**Proteins in laser-microdissected obliterative bronchiolitis lesions from explanted human lungs with bronchiolitis obliterans syndrome**

Bronchiolitis obliterans syndrome is the main form of chronic rejection after lung transplantation. Its tissue hallmark is obliterative bronchiolitis, in which fibrotic tissue progressively narrows and closes the small airways. Here the fibrotic lesions inside the bronchiolar smooth-muscle ring were cut by laser-capture microdissection from fixed, paraffin-embedded sections of explanted end-stage lungs. The sections were pre-digested with hyaluronidase to improve protein extraction, and the material was analysed by label-free mass spectrometry. This list pools all lesions.

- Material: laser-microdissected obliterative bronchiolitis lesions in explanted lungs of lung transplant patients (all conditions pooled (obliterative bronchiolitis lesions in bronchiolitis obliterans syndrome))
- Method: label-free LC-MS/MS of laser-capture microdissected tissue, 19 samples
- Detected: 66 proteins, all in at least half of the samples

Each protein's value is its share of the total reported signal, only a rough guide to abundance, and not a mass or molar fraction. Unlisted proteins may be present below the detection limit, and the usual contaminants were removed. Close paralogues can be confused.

- ALB Albumin [P02768]	1500 ppm
- ACTG1/ACTB Actin, cytoplasmic 2 [P63261]	880 ppm
- FBN1 Fibrillin-1 [P35555]	470 ppm, detected in 18 of 19
- HBA1 Hemoglobin subunit alpha [P69905]	330 ppm, detected in 18 of 19
- COL6A1 Collagen alpha-1(VI) chain [P12109]	310 ppm
- ACTC1/ACTA2/ACTA1/… Actin, alpha cardiac muscle 1 [P68032]	230 ppm, detected in 18 of 19
- COL1A2 Collagen alpha-2(I) chain [P08123]	180 ppm
- FLNA Filamin-A [P21333]	140 ppm, detected in 18 of 19
- COL1A1 Collagen alpha-1(I) chain [P02452]	110 ppm, detected in 16 of 19
- COL6A2 Collagen alpha-2(VI) chain [P12110]	74 ppm, detected in 18 of 19
- COL6A3 Collagen alpha-3(VI) chain [P12111]	70 ppm
- HSPG2 Basement membrane-specific heparan sulfate proteoglycan core protein [P98160]	62 ppm, detected in 18 of 19
- HBB Hemoglobin subunit beta [P68871]	62 ppm, detected in 15 of 19
- APOA2 Apolipoprotein A-II [P02652]	62 ppm
- IGKC Immunoglobulin kappa constant [P01834]	61 ppm, detected in 17 of 19
- ANXA2/ANXA2P2 Annexin A2 [P07355]	57 ppm, detected in 18 of 19
- VIM Vimentin [P08670]	54 ppm
- HSPA5 Endoplasmic reticulum chaperone BiP [P11021]	50 ppm, detected in 18 of 19
- IGLC3 Ig lambda-3 chain C regions [P0CG06]	50 ppm, detected in 18 of 19
- COL4A1 Collagen alpha-1(IV) chain [P02462]	47 ppm, detected in 14 of 19
- TF Serotransferrin [P02787]	40 ppm, detected in 17 of 19
- DEFA3/DEFA1 Neutrophil defensin 3 [P59666]	34 ppm, detected in 16 of 19
- H4C1 Histone H4 [P62805]	31 ppm
- TPSAB1/TPSB2 Tryptase alpha/beta-1 [Q15661]	30 ppm, detected in 18 of 19
- IGHG1 Immunoglobulin heavy constant gamma 1 [P01857]	29 ppm, detected in 18 of 19
- LAMC1 Laminin subunit gamma-1 [P11047]	20 ppm, detected in 12 of 19
- EFEMP1 EGF-containing fibulin-like extracellular matrix protein 1 [Q12805]	19 ppm, detected in 15 of 19
- EMILIN1 EMILIN-1 [Q9Y6C2]	19 ppm, detected in 17 of 19
- KRT19 Keratin, type I cytoskeletal 19 [P08727]	18 ppm, detected in 13 of 19
- H2BC14/H2BC15/H2BC9/… Histone H2B type 1-M [Q99879]	17 ppm, detected in 13 of 19
- UBA52/RPS27A/UBB/… Ubiquitin-ribosomal protein eL40 fusion protein [P62987]	15 ppm, detected in 18 of 19
- ALDOA Fructose-bisphosphate aldolase A [P04075]	15 ppm, detected in 14 of 19
- HSPA8/HSPA2 Heat shock cognate 71 kDa protein [P11142]	14 ppm, detected in 15 of 19
- COL4A2 Collagen alpha-2(IV) chain [P08572]	14 ppm, detected in 14 of 19
- CLU Clusterin [P10909]	14 ppm, detected in 10 of 19
- H3-3A/H3-5/H3C15/… Histone H3.3 [P84243]	11 ppm, detected in 16 of 19
- TAGLN Transgelin [Q01995]	10 ppm, detected in 14 of 19
- FBLN2 Fibulin-2 [P98095]	9.9 ppm, detected in 13 of 19
- H1-4/H1-1 Histone H1.4 [P10412]	9.9 ppm, detected in 15 of 19
- LMNA Prelamin-A/C [P02545]	9.8 ppm, detected in 13 of 19
- FN1 Fibronectin [P02751]	9.6 ppm, detected in 14 of 19
- POSTN Periostin [Q15063]	8.9 ppm, detected in 14 of 19
- MYH11 Myosin-11 [P35749]	8.7 ppm, detected in 13 of 19
- SERPINA1 Alpha-1-antitrypsin [P01009]	8 ppm, detected in 15 of 19
- LGALS1 Galectin-1 [P09382]	7.7 ppm, detected in 12 of 19
- S100A9 Protein S100-A9 [P06702]	7.5 ppm, detected in 13 of 19
- TUBA1C/TUBA1A/TUBA1B/… Tubulin alpha-1C chain [Q9BQE3]	7.1 ppm, detected in 13 of 19
- H1-2 Histone H1.2 [P16403]	6.5 ppm, detected in 13 of 19
- FBLN5 Fibulin-5 [Q9UBX5]	6.3 ppm, detected in 14 of 19
- HSPA1B/HSPA1A/HSPA1L Heat shock 70 kDa protein 1B [P0DMV9]	6.1 ppm, detected in 14 of 19
- LTBP2 Latent-transforming growth factor beta-binding protein 2 [Q14767]	5.9 ppm, detected in 11 of 19
- HSPB1 Heat shock protein beta-1 [P04792]	5.9 ppm, detected in 11 of 19
- CTSD Cathepsin D [P07339]	5.9 ppm, detected in 13 of 19
- H2AC14/H2AC12/H2AJ/… Histone H2A type 1-J [Q99878]	5.7 ppm, detected in 12 of 19
- APCS Serum amyloid P-component [P02743]	4.1 ppm, detected in 11 of 19
- SOD1 Superoxide dismutase [Cu-Zn] [P00441]	3.7 ppm, detected in 10 of 19
- FBLN1 Fibulin-1 [P23142]	3.5 ppm, detected in 14 of 19
- FGG Fibrinogen gamma chain [P02679]	2.9 ppm, detected in 11 of 19
- VCL Vinculin [P18206]	2.9 ppm, detected in 10 of 19
- GC Vitamin D-binding protein [P02774]	2.8 ppm, detected in 12 of 19
- TUBB4A/TUBB4B/TUBB/… Tubulin beta-4A chain [P04350]	2.8 ppm, detected in 10 of 19
- IGHA1 Immunoglobulin heavy constant alpha 1 [P01876]	2.8 ppm, detected in 10 of 19
- MYL6/MYL6B Myosin light polypeptide 6 [P60660]	2.2 ppm, detected in 10 of 19
- S100A11 Protein S100-A11 [P31949]	1.9 ppm, detected in 12 of 19
- GAPDH Glyceraldehyde-3-phosphate dehydrogenase [P04406]	1.5 ppm, detected in 12 of 19
- KRT18 Keratin, type I cytoskeletal 18 [P05783]	1.3 ppm, detected in 10 of 19

Albumin and cytoplasmic actin are the most abundant proteins. Extracellular matrix is prominent, with fibrillin-1, collagens of types I, IV and VI, perlecan, laminin gamma-1, fibulins, EMILIN-1 and periostin, which fits fibrotic, basement-membrane-rich lesions. Smooth-muscle proteins such as myosin-11, transgelin and alpha actins are also present, along with vimentin and mast-cell tryptase. Albumin, immunoglobulins and other plasma proteins, together with hemoglobin, reflect blood and interstitial fluid within the tissue. Values are shares of total signal intensity, most of which came from spiked-in retention-time peptides, so they are not absolute amounts. The replicates are individual lesions taken from only four patients.